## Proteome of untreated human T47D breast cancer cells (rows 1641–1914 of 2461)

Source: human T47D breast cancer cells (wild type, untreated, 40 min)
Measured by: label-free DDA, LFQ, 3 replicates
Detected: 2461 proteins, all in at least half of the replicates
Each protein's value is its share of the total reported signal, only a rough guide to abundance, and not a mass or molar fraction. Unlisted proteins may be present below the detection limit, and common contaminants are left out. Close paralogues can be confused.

Serine/threonine-protein phosphatase 1 regulatory subunit 10 (PPP1R10): 49 ppm; Sortilin (SORT1): 49 ppm; 26S proteasome non-ATPase regulatory subunit 4 (PSMD4): 49 ppm; Serine/arginine repetitive matrix protein 1 (SRRM1): 49 ppm; Arsenite methyltransferase (AS3MT): 49 ppm; Regulation of nuclear pre-mRNA domain-containing protein 1B (RPRD1B): 49 ppm; ATP-binding cassette sub-family F member 2 (ABCF2): 49 ppm; Mitogen-activated protein kinase 13 (MAPK13): 49 ppm; Tubulin beta-6 chain (TUBB6): 49 ppm; Beta-arrestin-1 (ARRB1): 49 ppm; U2 snRNP-associated SURP motif-containing protein (U2SURP): 49 ppm; ADP-ribose glycohydrolase MACROD1 (MACROD1): 49 ppm; FAS-associated factor 2 (FAF2): 49 ppm; Large ribosomal subunit protein mL38 (MRPL38): 49 ppm; Replication factor C subunit 2 (RFC2): 48 ppm; WD repeat-containing protein 43 (WDR43): 48 ppm; UDP-N-acetylhexosamine pyrophosphorylase-like protein 1 (UAP1L1): 48 ppm; HLA class I histocompatibility antigen, B alpha chain (HLA-B): 48 ppm; Tropomodulin-3 (TMOD3): 48 ppm; Reticulon-3 (RTN3): 48 ppm; UDP-glucose 6-dehydrogenase (UGDH): 48 ppm; Sterol-4-alpha-carboxylate 3-dehydrogenase, decarboxylating (NSDHL): 48 ppm; Jupiter microtubule associated homolog 2 (JPT2): 48 ppm; Serine dehydratase-like (SDSL): 48 ppm; Nuclear pore complex protein Nup205 (NUP205): 48 ppm; U2 small nuclear ribonucleoprotein A' (SNRPA1): 48 ppm; Splicing factor 45 (RBM17): 48 ppm; Serine/threonine-protein phosphatase 2A 55 kDa regulatory subunit B alpha isoform (PPP2R2A): 48 ppm; RNA-binding protein 12 (RBM12): 48 ppm; Isoamyl acetate-hydrolyzing esterase 1 homolog (IAH1): 47 ppm.
Elongator complex protein 3 (ELP3): 47 ppm; Late secretory pathway protein AVL9 homolog (AVL9): 47 ppm; Treacle protein (TCOF1): 47 ppm; Dynactin subunit 3 (DCTN3): 47 ppm; Deoxyribonuclease TATDN1 (TATDN1): 47 ppm; Sulfotransferase 1A1 (SULT1A1/SULT1A2): 47 ppm; Glutathione reductase, mitochondrial (GSR): 47 ppm; Trafficking protein particle complex subunit 3 (TRAPPC3): 47 ppm; Small ribosomal subunit protein mS31 (MRPS31): 47 ppm; Long-chain fatty acid transport protein 4 (SLC27A4): 47 ppm; BUB3-interacting and GLEBS motif-containing protein ZNF207 (ZNF207): 47 ppm; N-acetylgalactosaminyltransferase 7 (GALNT7): 47 ppm; Protein farnesyltransferase subunit beta (FNTB): 47 ppm; Large ribosomal subunit protein uL1m (MRPL1): 46 ppm; Putative phospholipase B-like 2 (PLBD2): 46 ppm; Cathepsin Z (CTSZ): 46 ppm; Protein phosphatase inhibitor 2 (PPP1R2/PPP1R2B): 46 ppm; Nuclear pore complex protein Nup133 (NUP133): 46 ppm; Titin (TTN): 46 ppm; Flotillin-1 (FLOT1): 46 ppm; Guanine nucleotide-binding protein G(I)/G(S)/G(T) subunit beta-1 (GNB1): 46 ppm; Metastasis-associated protein MTA2 (MTA2): 46 ppm; Lysosomal acid phosphatase (ACP2): 46 ppm; Mortality factor 4-like protein 1 (MORF4L1): 46 ppm; Lysosome membrane protein 2 (SCARB2): 46 ppm; SPRY domain-containing protein 4 (SPRYD4): 46 ppm; Apoptotic chromatin condensation inducer in the nucleus (ACIN1): 46 ppm; NIF3-like protein 1 (NIF3L1): 45 ppm; Protein LZIC (LZIC): 45 ppm; Interferon regulatory factor 6 (IRF6): 45 ppm.
DnaJ homolog subfamily C member 7 (DNAJC7): 45 ppm; Ribosome production factor 2 homolog (RPF2): 45 ppm; Diphosphomevalonate decarboxylase (MVD): 45 ppm; Proto-oncogene tyrosine-protein kinase Src (SRC): 45 ppm; mRNA export factor RAE1 (RAE1): 45 ppm; Mitochondrial carnitine/acylcarnitine carrier protein (SLC25A20): 45 ppm; Gamma-enolase (ENO2): 45 ppm; Translocation protein SEC62 (SEC62): 45 ppm; Double-strand-break repair protein rad21 homolog (RAD21): 45 ppm; Ribonucleoside-diphosphate reductase subunit M2 (RRM2): 45 ppm; Peflin (PEF1): 45 ppm; Phosphatidylinositol transfer protein alpha isoform (PITPNA): 45 ppm; Saccharopine dehydrogenase-like oxidoreductase (SCCPDH): 45 ppm; 5'-AMP-activated protein kinase catalytic subunit alpha-1 (PRKAA1): 45 ppm; SWI/SNF complex subunit SMARCC2 (SMARCC2): 45 ppm; Small nuclear ribonucleoprotein G (SNRPG/SNRPGP15): 45 ppm; Medium-chain specific acyl-CoA dehydrogenase, mitochondrial (ACADM): 45 ppm; Dual specificity mitogen-activated protein kinase kinase 1 (MAP2K1): 44 ppm; Ketosamine-3-kinase (FN3KRP): 44 ppm; Nuclear pore complex protein Nup214 (NUP214): 44 ppm; PC4 and SFRS1-interacting protein (PSIP1): 44 ppm; U6 snRNA-associated Sm-like protein LSm8 (LSM8): 44 ppm; Ubiquitin-conjugating enzyme E2 C (UBE2C): 44 ppm; Ubiquitin-fold modifier-conjugating enzyme 1 (UFC1): 44 ppm; Pyridoxal phosphate homeostasis protein (PLPBP): 44 ppm; Propionyl-CoA carboxylase beta chain, mitochondrial (PCCB): 44 ppm; Cytochrome b-c1 complex subunit 6, mitochondrial (UQCRH): 44 ppm; ADP-ribosylation factor 5 (ARF5): 44 ppm; Geranylgeranyl pyrophosphate synthase (GGPS1): 44 ppm; Splicing factor 3A subunit 2 (SF3A2): 44 ppm.
Trafficking protein particle complex subunit 4 (TRAPPC4): 44 ppm; Thyroid receptor-interacting protein 11 (TRIP11): 44 ppm; Torsin-1A-interacting protein 1 (TOR1AIP1): 44 ppm; Cingulin (CGN): 44 ppm; Cleavage stimulation factor subunit 2 tau variant (CSTF2T): 44 ppm; Centrin-2 (CETN2): 44 ppm; Dolichyl-diphosphooligosaccharide--protein glycosyltransferase subunit STT3B (STT3B): 43 ppm; Guanidinoacetate N-methyltransferase (GAMT): 43 ppm; DnaJ homolog subfamily C member 9 (DNAJC9): 43 ppm; Beta-hexosaminidase subunit alpha (HEXA): 43 ppm; Proteasomal ATPase-associated factor 1 (PAAF1): 43 ppm; Vacuolar protein sorting-associated protein 28 homolog (VPS28): 43 ppm; AH receptor-interacting protein (AIP): 43 ppm; AP-1 complex subunit mu-1 (AP1M1): 43 ppm; N-sulphoglucosamine sulphohydrolase (SGSH): 43 ppm; Mitochondrial Rho GTPase 1 (RHOT1): 43 ppm; Tyrosine-protein kinase BAZ1B (BAZ1B): 43 ppm; Mitochondrial inner membrane m-AAA protease component AFG3L2 (AFG3L2): 43 ppm; Neudesin (NENF): 43 ppm; DNA-directed RNA polymerase II subunit RPB1 (POLR2A): 43 ppm; Cyclin-G-associated kinase (GAK): 43 ppm; Desmoglein-2 (DSG2): 43 ppm; Huntingtin (HTT): 43 ppm; C-terminal-binding protein 2 (CTBP2): 43 ppm; Large ribosomal subunit protein uL14m (MRPL14): 42 ppm; Fatty acid CoA ligase Acsl3 (ACSL3): 42 ppm; Pescadillo homolog (PES1): 42 ppm; GTP-binding protein Rheb (RHEB): 42 ppm; Sialidase-1 (NEU1): 42 ppm; H/ACA ribonucleoprotein complex subunit 1 (GAR1): 42 ppm.
Stomatin (STOM): 42 ppm; ADP-ribosylation factor GTPase-activating protein 1 (ARFGAP1): 42 ppm; Vacuolar protein sorting-associated protein 26B (VPS26B): 42 ppm; Translation initiation factor eIF2B subunit beta (EIF2B2): 42 ppm; Syntaxin-binding protein 3 (STXBP3): 42 ppm; Glutathione S-transferase Mu 2 (GSTM2): 41 ppm; Protein SCO1 homolog, mitochondrial (SCO1): 41 ppm; Transmembrane emp24 domain-containing protein 5 (TMED5): 41 ppm; Bifunctional 3'-phosphoadenosine 5'-phosphosulfate synthase 2 (PAPSS2): 41 ppm; Propionyl-CoA carboxylase alpha chain, mitochondrial (PCCA): 41 ppm; Golgi-resident adenosine 3',5'-bisphosphate 3'-phosphatase (BPNT2): 41 ppm; Mitochondrial import inner membrane translocase subunit Tim9 (TIMM9): 41 ppm; Acyl-protein thioesterase 2 (LYPLA2): 41 ppm; Syntaxin-5 (STX5): 41 ppm; Rab3 GTPase-activating protein catalytic subunit (RAB3GAP1): 41 ppm; Alpha-taxilin (TXLNA): 41 ppm; Cytosolic Fe-S cluster assembly factor NUBP2 (NUBP2): 41 ppm; Protein phosphatase 1 regulatory subunit 12A (PPP1R12A): 41 ppm; Fermitin family homolog 2 (FERMT2): 40 ppm; WD repeat-containing protein 26 (WDR26): 40 ppm; Peptidyl-prolyl cis-trans isomerase F, mitochondrial (PPIF): 40 ppm; pre-rRNA 2'-O-ribose RNA methyltransferase FTSJ3 (FTSJ3): 40 ppm; Protein scribble homolog (SCRIB): 40 ppm; Endoplasmic reticulum aminopeptidase 1 (ERAP1): 40 ppm; Inosine triphosphate pyrophosphatase (ITPA): 40 ppm; WD repeat-containing protein 82 (WDR82): 40 ppm; Bcl-2-associated transcription factor 1 (BCLAF1): 40 ppm; C-Jun-amino-terminal kinase-interacting protein 4 (SPAG9): 40 ppm; ATP-dependent RNA helicase DDX42 (DDX42): 40 ppm; Conserved oligomeric Golgi complex subunit 1 (COG1): 40 ppm.
Protein tyrosine phosphatase type IVA 2 (PTP4A2/PTP4A1): 40 ppm; Profilin-2 (PFN2): 40 ppm; F-box/LRR-repeat protein 18 (FBXL18): 40 ppm; Inner nuclear membrane protein Man1 (LEMD3): 40 ppm; Lysophosphatidylserine lipase ABHD12 (ABHD12): 40 ppm; Sphingosine-1-phosphate lyase 1 (SGPL1): 40 ppm; 5'-AMP-activated protein kinase subunit gamma-1 (PRKAG1): 40 ppm; Ubiquitin-like modifier-activating enzyme 5 (UBA5): 40 ppm; Probable ATP-dependent RNA helicase DDX27 (DDX27): 40 ppm; COP9 signalosome complex subunit 6 (COPS6): 40 ppm; PH-interacting protein (PHIP): 39 ppm; 5'-nucleotidase domain-containing protein 1 (NT5DC1): 39 ppm; Poly(A)-specific ribonuclease PARN (PARN): 39 ppm; Acireductone dioxygenase (ADI1): 39 ppm; YTH domain-containing family protein 3 (YTHDF3): 39 ppm; N-alpha-acetyltransferase 50 (NAA50): 39 ppm; Adenylosuccinate synthetase isozyme 2 (ADSS2): 39 ppm; Calcium-binding protein 39-like (CAB39L): 39 ppm; Protein VAC14 homolog (VAC14): 39 ppm; Putative peptidyl-tRNA hydrolase PTRHD1 (PTRHD1): 39 ppm; Secretory carrier-associated membrane protein 3 (SCAMP3): 39 ppm; Clusterin (CLU): 39 ppm; Vacuolar protein sorting-associated protein 11 homolog (VPS11): 39 ppm; SEC23-interacting protein (SEC23IP): 39 ppm; UV excision repair protein RAD23 homolog A (RAD23A): 38 ppm; Serine beta-lactamase-like protein LACTB, mitochondrial (LACTB): 38 ppm; Serine/threonine-protein kinase PRP4 homolog (PRP4K): 38 ppm; Torsin-1A (TOR1A): 38 ppm; Beta-centractin (ACTR1B): 38 ppm; Large ribosomal subunit protein mL43 (MRPL43): 38 ppm.
Short/branched chain specific acyl-CoA dehydrogenase, mitochondrial (ACADSB): 38 ppm; Ras-related protein Rap-2c (RAP2C): 38 ppm; tRNA (guanine(6)-N(2))-methyltransferase THUMP3 (THUMPD3): 38 ppm; Very-long-chain enoyl-CoA reductase (TECR): 38 ppm; Flotillin-2 (FLOT2): 38 ppm; Serine/threonine-protein phosphatase PGAM5, mitochondrial (PGAM5): 38 ppm; Exocyst complex component 7 (EXOC7): 38 ppm; Hepatocyte growth factor-regulated tyrosine kinase substrate (HGS): 38 ppm; Cytochrome c oxidase assembly factor 3 homolog, mitochondrial (COA3): 38 ppm; MICOS complex subunit MIC19 (CHCHD3): 38 ppm; Histone H2A type 2-B (H2AC21): 38 ppm; Golgi membrane protein 1 (GOLM1): 37 ppm; ATP-dependent Clp protease proteolytic subunit, mitochondrial (CLPP): 37 ppm; ADP-ribosylation factor-binding protein GGA1 (GGA1): 37 ppm; Formin-1 (FMN1): 37 ppm; LEM domain-containing protein 2 (LEMD2): 37 ppm; Small ribosomal subunit protein bS1m (MRPS28): 37 ppm; NudC domain-containing protein 3 (NUDCD3): 37 ppm; Oxygen-dependent coproporphyrinogen-III oxidase, mitochondrial (CPOX): 37 ppm; Nucleoside diphosphate kinase 3 (NME3): 37 ppm; Leucine carboxyl methyltransferase 1 (LCMT1): 37 ppm; Sorcin (SRI): 37 ppm; Transcription elongation factor SPT6 (SUPT6H): 37 ppm; Bifunctional 3'-phosphoadenosine 5'-phosphosulfate synthase 1 (PAPSS1): 37 ppm; Nucleolar complex protein 2 homolog (NOC2L): 37 ppm; N-alpha-acetyltransferase 25, NatB auxiliary subunit (NAA25): 37 ppm; Protein PAT1 homolog 1 (PATL1): 37 ppm; FK506-binding protein 15 (FKBP15): 37 ppm; (E3-independent) E2 ubiquitin-conjugating enzyme (UBE2O): 37 ppm; Signal peptidase complex catalytic subunit SEC11A (SEC11A): 37 ppm.
Protein Red (IK): 37 ppm; Myotrophin (MTPN): 37 ppm; Prolyl endopeptidase-like (PREPL): 37 ppm; dCTP pyrophosphatase 1 (DCTPP1): 37 ppm; Signal transducing adapter molecule 1 (STAM): 37 ppm; Large ribosomal subunit protein mL46 (MRPL46): 37 ppm; ELMO domain-containing protein 2 (ELMOD2): 37 ppm; COP9 signalosome complex subunit 8 (COPS8): 37 ppm; Transmembrane protein 70, mitochondrial (TMEM70): 36 ppm; Parafibromin (CDC73): 36 ppm; Serine/threonine-protein phosphatase 2A 65 kDa regulatory subunit A beta isoform (PPP2R1B): 36 ppm; Thimet oligopeptidase (THOP1): 36 ppm; 1-phosphatidylinositol 4,5-bisphosphate phosphodiesterase beta-3 (PLCB3): 36 ppm; Brefeldin A-inhibited guanine nucleotide-exchange protein 2 (ARFGEF2): 36 ppm; Tubulin-specific chaperone D (TBCD): 36 ppm; Exportin-7 (XPO7): 36 ppm; Gephyrin (GPHN): 36 ppm; Ubiquitin-like protein 4A (UBL4A): 36 ppm; Nuclear pore complex protein Nup98-Nup96 (NUP98): 36 ppm; Proteasome assembly chaperone 2 (PSMG2): 36 ppm; m-AAA protease-interacting protein 1, mitochondrial (MAIP1): 36 ppm; Casein kinase II subunit alpha' (CSNK2A2): 36 ppm; DNA mismatch repair protein Msh6 (MSH6): 36 ppm; Guanine nucleotide-binding protein G(i) subunit alpha-3 (GNAI3): 35 ppm; DDB1- and CUL4-associated factor 7 (DCAF7): 35 ppm; L-2-hydroxyglutarate dehydrogenase, mitochondrial (L2HGDH): 35 ppm; Serine/arginine-rich splicing factor 5 (SRSF5): 35 ppm; Protoporphyrinogen oxidase (PPOX): 35 ppm; Fragile X messenger ribonucleoprotein 1 (FMR1): 35 ppm; Tyrosine-protein phosphatase non-receptor type 23 (PTPN23): 35 ppm.
Inactive hydroxysteroid dehydrogenase-like protein 1 (HSDL1): 35 ppm; Mitochondrial import inner membrane translocase subunit Tim10 (TIMM10): 35 ppm; Gasdermin-D (GSDMD): 35 ppm; Small ribosomal subunit protein uS10m (MRPS10): 35 ppm; Emerin (EMD): 35 ppm; Polypeptide N-acetylgalactosaminyltransferase 6 (GALNT6): 35 ppm; Scaffold attachment factor B1 (SAFB): 35 ppm; Alpha-N-acetylgalactosaminidase (NAGA): 35 ppm; Protein transport protein Sec61 subunit gamma (SEC61G): 35 ppm; Serine/threonine-protein kinase WNK1 (WNK1): 35 ppm; Condensin complex subunit 3 (NCAPG): 35 ppm; Partner of Y14 and mago (PYM1): 35 ppm; Cyclin-dependent kinase 11B (CDK11B): 35 ppm; Proteasome maturation protein (POMP): 35 ppm; Thioredoxin domain-containing protein 9 (TXNDC9): 35 ppm; Extended synaptotagmin-2 (ESYT2): 35 ppm; DNA-directed RNA polymerases I, II, and III subunit RPABC1 (POLR2E): 35 ppm; Rac GTPase-activating protein 1 (RACGAP1): 35 ppm; Signal transducer and activator of transcription 6 (STAT6): 34 ppm; Tight junction protein ZO-3 (TJP3): 34 ppm; Erlin-1 (ERLIN1): 34 ppm; Glycine cleavage system H protein, mitochondrial (GCSH): 34 ppm; Golgi SNAP receptor complex member 1 (GOSR1): 34 ppm; Large ribosomal subunit protein mL37 (MRPL37): 34 ppm; Ribosomal protein eL42-like (RPL36AL): 34 ppm; DnaJ homolog subfamily C member 3 (DNAJC3): 34 ppm; Utrophin (UTRN): 34 ppm; Proteasome inhibitor PI31 subunit (PSMF1): 34 ppm; Exosome complex component 10 (EXOSC10): 34 ppm; Elongation factor-like GTPase 1 (EFL1): 34 ppm.
26S proteasome non-ATPase regulatory subunit 10 (PSMD10): 34 ppm; Adapter molecule crk (CRK): 34 ppm; Ribonucleases P/MRP protein subunit POP1 (POP1): 34 ppm; 6-phosphofructo-2-kinase/fructose-2,6-bisphosphatase 2 (PFKFB2): 34 ppm.